== Dmel\CG6415 (Aminomethyltransferase), Drosophila melanogaster ==

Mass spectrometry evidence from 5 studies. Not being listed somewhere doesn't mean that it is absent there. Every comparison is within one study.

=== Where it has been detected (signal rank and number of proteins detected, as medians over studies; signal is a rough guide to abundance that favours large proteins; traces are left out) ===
- prepupa [rank 670 of 6900 (1 study)]
- head [rank 730 of 5100 (2 studies, 540 to 920)]
- flight muscle [rank 540 of 2200 (1 study)]
- whole body [rank 940 of 4300 (2 studies, 670 to 1200)]
- larva [rank 1200 of 5000 (1 study)]